# DAM1 (DASH complex subunit DAM1), Saccharomyces cerevisiae [P53267]

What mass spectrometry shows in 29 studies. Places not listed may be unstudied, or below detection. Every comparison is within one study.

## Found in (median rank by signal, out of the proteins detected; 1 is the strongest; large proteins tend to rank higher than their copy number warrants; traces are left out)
cultured cells — rank 2100 of 3900 (22 studies, middle half 1600 to 2400)

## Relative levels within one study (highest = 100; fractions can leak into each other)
fractions of cultured cells: 100 kDa filter retentate 100, 30 kDa filter retentate 56, 50 kDa filter retentate 40
fractions of cultured cells: 78,000 g pellet 100, 1,000 g pellet 25, 24,000 g pellet 20, cytosol 17, down to 6,000 g pellet 5

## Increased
Hsf1 depletion with Msn2/Msn4 deletion vs wild type, at 37 °C for 60 min — Saccharomyces cerevisiae cells — 3.1x (n=3)

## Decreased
atg13 deletion vs wild type, both under nitrogen starvation — Saccharomyces cerevisiae W303-derived yeast cells — 1.6x (n=3)

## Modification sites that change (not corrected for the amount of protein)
S257 phosphorylation (P53267): nocodazole mitotic arrest (90 min) vs early S-phase (30 min) after release from G1 — W303 Saccharomyces cerevisiae cells synchronized in G1 with alpha factor and released — 2.1x lower (n=3)
S257 phosphorylation (P53267): 8 days of starvation vs exponential growth, both untreated — Saccharomyces cerevisiae cells grown in SD medium — 5.2x lower (n=3)
S257 phosphorylation (P53267): heat shock vs exponential growth, both untreated — Saccharomyces cerevisiae cells grown in SD medium — 5.3x lower (n=3)
S268 phosphorylation (P53267): starvation vs exponential growth — Saccharomyces cerevisiae BY4741 cells — 1.7x higher (n=2)
S292 phosphorylation (P53267): nocodazole mitotic arrest (90 min) vs early S-phase (30 min) after release from G1 — W303 Saccharomyces cerevisiae cells synchronized in G1 with alpha factor and released — 2x lower (n=3)
T48 phosphorylation (P53267): nitrogen starvation vs exponential growth, wild type — Saccharomyces cerevisiae wild-type cells grown in synthetic dextrose complete medium — 2.4x lower (n=6)